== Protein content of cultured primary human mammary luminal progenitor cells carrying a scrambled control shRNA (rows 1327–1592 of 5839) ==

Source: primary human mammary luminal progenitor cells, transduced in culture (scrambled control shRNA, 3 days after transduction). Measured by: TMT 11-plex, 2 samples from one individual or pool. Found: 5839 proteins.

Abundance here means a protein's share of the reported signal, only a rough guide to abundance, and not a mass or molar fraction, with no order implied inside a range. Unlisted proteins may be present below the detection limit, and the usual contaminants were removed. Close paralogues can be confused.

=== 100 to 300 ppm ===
- Actin-binding LIM protein 1 (ABLIM1)
- Acetyl-CoA carboxylase 1 (ACACA)
- Alpha-adducin (ADD1)
- ATPase family gene 2 protein homolog A (AFG2A)
- Agrin (AGRN)
- Protein ELYS (AHCTF1)
- Aminoacyl tRNA synthase complex-interacting multifunctional protein 2 (AIMP2)
- AH receptor-interacting protein (AIP)
- GTP:AMP phosphotransferase AK3, mitochondrial (AK3)
- A-kinase anchor protein 8-like (AKAP8L)
- Aldo-keto reductase family 1 member C3 (AKR1C3)
- Aflatoxin B1 aldehyde reductase member 2 (AKR7A2)
- Methylmalonate-semialdehyde/malonate-semialdehyde dehydrogenase [acylating], mitochondrial (ALDH6A1)
- THO complex subunit 4 (ALYREF)
- Ankyrin repeat and LEM domain-containing protein 2 (ANKLE2)
- AP-2 complex subunit alpha-1 (AP2A1)
- Amyloid-beta precursor protein (APP)
- DCC-interacting protein 13-alpha (APPL1)
- ADP-ribosylation factor GTPase-activating protein 1 (ARFGAP1)
- ADP-ribosylation factor GTPase-activating protein 2 (ARFGAP2)
- Rho GTPase-activating protein 17 (ARHGAP17)
- Rho guanine nucleotide exchange factor 7 (ARHGEF7)
- ADP-ribosylation factor-like protein 8B (ARL8B)
- Actin-related protein 2/3 complex subunit 4 (ARPC4)
- ATP synthase F(0) complex subunit e, mitochondrial (ATP5ME)
- ATP synthase peripheral stalk subunit b, mitochondrial (ATP5PB)
- ATP synthase peripheral stalk subunit F6, mitochondrial (ATP5PF)
- V-type proton ATPase subunit d 1 (ATP6V0D1)
- BAR/IMD domain-containing adapter protein 2-like 1 (BAIAP2L1)
- Pre-mRNA-splicing factor SPF27 (BCAS2)
- BRCA2 and CDKN1A-interacting protein (BCCIP)
- Ribosome biogenesis protein BRX1 homolog (BRIX1)
- Complement C3 (C3)
- Uncharacterized protein C6orf132 (C6orf132)
- Calcium/calmodulin-dependent protein kinase type II subunit gamma (CAMK2G)
- Adenylyl cyclase-associated protein 2 (CAP2)
- Chromobox protein homolog 1 (CBX1)
- Chromobox protein homolog 5 (CBX5)
- Girdin (CCDC88A)
- Copper chaperone for superoxide dismutase (CCS)
- CD151 antigen (CD151)
- Cyclin-dependent kinase 1 (CDK1)
- CDKN2A-interacting protein (CDKN2AIP)
- Charged multivesicular body protein 1a (CHMP1A)
- Cold-inducible RNA-binding protein (CIRBP)
- ATP-dependent clpX-like chaperone, mitochondrial (CLPX)
- Clathrin light chain A (CLTA)
- CCHC-type zinc finger nucleic acid binding protein (CNBP)
- COP9 signalosome complex subunit 3 (COPS3)
- Coatomer subunit zeta-1 (COPZ1)
- Cytochrome c oxidase copper chaperone (COX17)
- Oxygen-dependent coproporphyrinogen-III oxidase, mitochondrial (CPOX)
- Quinone oxidoreductase (CRYZ)
- Cleavage stimulation factor subunit 2 tau variant (CSTF2T)
- Cleavage stimulation factor subunit 3 (CSTF3)
- Beta-catenin-like protein 1 (CTNNBL1)
- CTP synthase 1 (CTPS1)
- Dipeptidyl peptidase 1 (CTSC)
- Cathepsin Z (CTSZ)
- Cullin-1 (CUL1)
- Cullin-2 (CUL2)
- Cullin-5 (CUL5)
- NADH-cytochrome b5 reductase 2 (CYB5R2)
- Cytoplasmic FMR1-interacting protein 1 (CYFIP1)
- CYFIP-related Rac1 interactor B (CYRIB)
- Dynactin subunit 3 (DCTN3)
- N(G),N(G)-dimethylarginine dimethylaminohydrolase 1 (DDAH1)
- ATP-dependent RNA helicase DDX18 (DDX18)
- ATP-dependent RNA helicase DDX24 (DDX24)
- ATP-dependent RNA helicase DHX29 (DHX29)
- H/ACA ribonucleoprotein complex subunit DKC1 (DKC1)
- Disks large-associated protein 5 (DLGAP5)
- DnaJ homolog subfamily B member 11 (DNAJB11)
- Deoxynucleotidyltransferase terminal-interacting protein 2 (DNTTIP2)
- Dedicator of cytokinesis protein 7 (DOCK7)
- Developmentally-regulated GTP-binding protein 1 (DRG1)
- Probable rRNA-processing protein EBP2 (EBNA1BP2)
- EH domain-binding protein 1 (EHBP1)
- EH domain-containing protein 2 (EHD2)
- Eukaryotic translation initiation factor 3 subunit K (EIF3K)
- Eukaryotic translation initiation factor 4E (EIF4E)
- Eukaryotic translation initiation factor 4 gamma 3 (EIF4G3)
- Eukaryotic translation initiation factor 6 (EIF6)
- Elongin-B (ELOB)
- Ephrin type-A receptor 2 (EPHA2)
- Erbin (ERBIN)
- Junctional adhesion molecule A (F11R)
- Phenylalanine--tRNA ligase alpha subunit (FARSA)
- Peptidyl-prolyl cis-trans isomerase FKBP2 (FKBP2)
- Peptidyl-prolyl cis-trans isomerase FKBP8 (FKBP8)
- Flotillin-2 (FLOT2)
- Fragile X messenger ribonucleoprotein 1 (FMR1)
- FYVE and coiled-coil domain-containing protein 1 (FYCO1)
- 1,4-alpha-glucan-branching enzyme (GBE1)
- Glutamate--cysteine ligase regulatory subunit (GCLM)
- ARF GTPase-activating protein GIT2 (GIT2)
- Glutamine synthetase (GLUL)
- GMP reductase 2 (GMPR2)
- COP9 signalosome complex subunit 1 (GPS1)
- Glyoxylate reductase/hydroxypyruvate reductase (GRHPR)
- GRIP1-associated protein 1 (GRIPAP1)
- G-rich sequence factor 1 (GRSF1)
- General transcription factor IIF subunit 2 (GTF2F2)
- GTP-binding protein 1 (GTPBP1)
- Histone H2A.J (H2AJ)
- Histone H2A.V (H2AZ2)
- HBS1-like protein (HBS1L)
- Protein HEXIM1 (HEXIM1)
- Heme oxygenase 2 (HMOX2)
- Heterogeneous nuclear ribonucleoprotein H2 (HNRNPH2)
- 3-hydroxyacyl-CoA dehydrogenase type-2 (HSD17B10)
- Insulin-degrading enzyme (IDE)
- Isocitrate dehydrogenase [NAD] subunit beta, mitochondrial (IDH3B)
- Isopentenyl-diphosphate Delta-isomerase 1 (IDI1)
- Protein Red (IK)
- Interleukin-1 receptor antagonist protein (IL1RN)
- Immunity-related GTPase family Q protein (IRGQ)
- Inositol 1,4,5-trisphosphate-gated calcium channel ITPR3 (ITPR3)
- Kinesin-like protein KIF3B (KIF3B)
- Importin subunit alpha-1 (KPNA2)
- Importin subunit alpha-7 (KPNA6)
- DNA ligase 3 (LIG3)
- LIM and calponin homology domains-containing protein 1 (LIMCH1)
- Alpha-2-macroglobulin receptor-associated protein (LRPAP1)
- Protein LSM12 (LSM12)
- Mitogen-activated protein kinase kinase kinase kinase 4 (MAP4K4)
- Ensconsin (MAP7)
- MAP7 domain-containing protein 3 (MAP7D3)
- Serine/threonine-protein kinase MARK2 (MARK2)
- Muscleblind-like protein 1 (MBNL1)
- Cell surface glycoprotein MUC18 (MCAM)
- Methylcrotonoyl-CoA carboxylase beta chain, mitochondrial (MCCC2)
- Malignant T-cell-amplified sequence 1 (MCTS1)
- Melanotransferrin (MELTF)
- Methionine aminopeptidase 1 (METAP1)
- Methionine aminopeptidase 2 (METAP2)
- E3 ubiquitin-protein ligase makorin-2 (MKRN2)
- Methylmalonyl-CoA mutase, mitochondrial (MMUT)
- Mannose-6-phosphate isomerase (MPI)
- Large ribosomal subunit protein mL62 (MRPL58)
- Small ribosomal subunit protein mS22 (MRPS22)
- Small ribosomal subunit protein mS26 (MRPS26)
- Small ribosomal subunit protein uS9m (MRPS9)
- Metallothionein-1E (MT1E)
- Myb-binding protein 1A (MYBBP1A)
- Unconventional myosin-IXb (MYO9B)
- Protein NDRG1 (NDRG1)
- NADH dehydrogenase [ubiquinone] iron-sulfur protein 8, mitochondrial (NDUFS8)
- NADH dehydrogenase [ubiquinone] flavoprotein 2, mitochondrial (NDUFV2)
- Nuclear factor NF-kappa-B p105 subunit (NFKB1)
- Nuclear factor NF-kappa-B p100 subunit (NFKB2)
- MKI67 FHA domain-interacting nucleolar phosphoprotein (NIFK)
- Protein NipSnap homolog 3A (NIPSNAP3A)
- Neurolysin, mitochondrial (NLN)
- Normal mucosa of esophagus-specific gene 1 protein (NMES1)
- Nucleolar protein 56 (NOP56)
- Nucleolar protein 58 (NOP58)
- Nardilysin (NRDC)
- Nuclear RNA export factor 1 (NXF1)
- OCIA domain-containing protein 2 (OCIAD2)
- Protein O-GlcNAcase (OGA)
- UDP-N-acetylglucosamine--peptide N-acetylglucosaminyltransferase 110 kDa subunit (OGT)
- Osteoclast-stimulating factor 1 (OSTF1)
- Bifunctional 3'-phosphoadenosine 5'-phosphosulfate synthase 1 (PAPSS1)
- Protein PBDC1 (PBDC1)
- Lymphokine-activated killer T-cell-originated protein kinase (PBK)
- Choline-phosphate cytidylyltransferase A (PCYT1A)
- Dual specificity calcium/calmodulin-dependent 3',5'-cyclic nucleotide phosphodiesterase 1C (PDE1C)
- Pyruvate dehydrogenase E1 component subunit alpha, somatic form, mitochondrial (PDHA1)
- Xaa-Pro dipeptidase (PEPD)
- Prefoldin subunit 1 (PFDN1)
- ATP-dependent 6-phosphofructokinase, liver type (PFKL)
- 6-phosphogluconolactonase (PGLS)
- Glycerol-3-phosphate phosphatase (PGP)
- Peptidyl-prolyl cis-trans isomerase NIMA-interacting 4 (PIN4)
- Phosphatidylinositol 5-phosphate 4-kinase type-2 gamma (PIP4K2C)
- Phosphatidylinositol transfer protein alpha isoform (PITPNA)
- Serine/threonine-protein kinase N1 (PKN1)
- 1-phosphatidylinositol 4,5-bisphosphate phosphodiesterase beta-3 (PLCB3)
- 1-phosphatidylinositol 4,5-bisphosphate phosphodiesterase delta-1 (PLCD1)
- Pyridoxal phosphate homeostasis protein (PLPBP)
- Plexin-B2 (PLXNB2)
- Phosphomannomutase 2 (PMM2)
- NADPH--cytochrome P450 reductase (POR)
- Protein phosphatase 1G (PPM1G)
- Protein phosphatase 1 regulatory subunit 7 (PPP1R7)
- Protein arginine N-methyltransferase 5 (PRMT5)
- Pre-mRNA-processing factor 40 homolog A (PRPF40A)
- Ribose-phosphate pyrophosphokinase 1 (PRPS1)
- Proteasome subunit alpha type-2 (PSMA2)
- Proteasome subunit beta type-1 (PSMB1)
- Proteasome subunit beta type-7 (PSMB7)
- 26S proteasome non-ATPase regulatory subunit 10 (PSMD10)
- 26S proteasome non-ATPase regulatory subunit 14 (PSMD14)
- 26S proteasome non-ATPase regulatory subunit 8 (PSMD8)
- Proline-serine-threonine phosphatase-interacting protein 2 (PSTPIP2)
- Tyrosine-protein phosphatase non-receptor type 23 (PTPN23)
- Transcriptional regulator protein Pur-beta (PURB)
- Partner of Y14 and mago (PYM1)
- Ras-related protein Rab-11B (RAB11B)
- Rab3 GTPase-activating protein catalytic subunit (RAB3GAP1)
- Ras-related protein Rab-5A (RAB5A)
- Ras-related protein Rab-5C (RAB5C)
- Geranylgeranyl transferase type-2 subunit alpha (RABGGTA)
- mRNA export factor RAE1 (RAE1)
- Ras GTPase-activating protein 1 (RASA1)
- RNA-binding protein 28 (RBM28)
- RNA-binding protein 39 (RBM39)
- Replication factor C subunit 4 (RFC4)
- Replication factor C subunit 5 (RFC5)
- Regulator of G-protein signaling 10 (RGS10)
- mRNA cap guanine-N(7) methyltransferase (RNMT)
- RNA polymerase II-associated protein 3 (RPAP3)
- Ribosomal RNA processing protein 1 homolog B (RRP1B)
- RNA 3'-terminal phosphate cyclase (RTCA)
- Protein S100-A2 (S100A2)
- Deoxynucleoside triphosphate triphosphohydrolase SAMHD1 (SAMHD1)
- Protein transport protein Sec24D (SEC24D)
- Serpin B8 (SERPINB8)
- Serpin B9 (SERPINB9)
- Splicing factor 3A subunit 2 (SF3A2)
- SH2 domain-containing protein 4A (SH2D4A)
- SH3 and PX domain-containing protein 2B (SH3PXD2B)
- Electrogenic aspartate/glutamate antiporter SLC25A13, mitochondrial (SLC25A13)
- Solute carrier family 25 member 3 (SLC25A3)
- ADP/ATP translocase 3 (SLC25A6)
- Small acidic protein (SMAP)
- SWI/SNF complex subunit SMARCC1 (SMARCC1)
- SWI/SNF-related matrix-associated actin-dependent regulator of chromatin subfamily E member 1 (SMARCE1)
- U1 small nuclear ribonucleoprotein A (SNRPA)
- Small nuclear ribonucleoprotein-associated proteins B and B' (SNRPB)
- Sorting nexin-12 (SNX12)
- Protein SON (SON)
- Sorbin and SH3 domain-containing protein 2 (SORBS2)
- Sorbitol dehydrogenase (SORD)
- Signal peptidase complex subunit 2 (SPCS2)
- Signal recognition particle 19 kDa protein (SRP19)
- Serine/arginine-rich splicing factor 1 (SRSF1)
- Signal transducer and activator of transcription 3 (STAT3)
- Nesprin-2 (SYNE2)
- TGF-beta-activated kinase 1 and MAP3K7-binding protein 1 (TAB1)
- TATA-binding protein-associated factor 2N (TAF15)
- F-box-like/WD repeat-containing protein TBL1XR1 (TBL1XR1)
- Transforming growth factor-beta-induced protein ig-h3 (TGFBI)
- THO complex subunit 1 (THOC1)
- THO complex subunit 3 (THOC3)
- THUMP domain-containing protein 1 (THUMPD1)
- Transmembrane emp24 domain-containing protein 2 (TMED2)
- TRIO and F-actin-binding protein (TRIOBP)
- Activating signal cointegrator 1 (TRIP4)
- Tumor susceptibility gene 101 protein (TSG101)
- Tubulin--tyrosine ligase-like protein 12 (TTLL12)
- Twinfilin-1 (TWF1)
- Thymidine phosphorylase (TYMP)
- Ubiquitin-conjugating enzyme E2 Z (UBE2Z)
- UBX domain-containing protein 4 (UBXN4)
- Uridine phosphorylase 1 (UPP1)
- Cytochrome b-c1 complex subunit Rieske, mitochondrial (UQCRFS1)
- Cytochrome b-c1 complex subunit 6, mitochondrial (UQCRH)
- Ubiquitin carboxyl-terminal hydrolase 10 (USP10)
- Ubiquitin carboxyl-terminal hydrolase 15 (USP15)
- Vacuolar protein sorting-associated protein 26A (VPS26A)
- WASH complex subunit 2A (WASHC2A)
- Transcriptional coactivator YAP1 (YAP1)
- Zinc finger CCCH-type antiviral protein 1 (ZC3HAV1)
- Cytoplasmic 60S subunit biogenesis factor ZNF622 (ZNF622)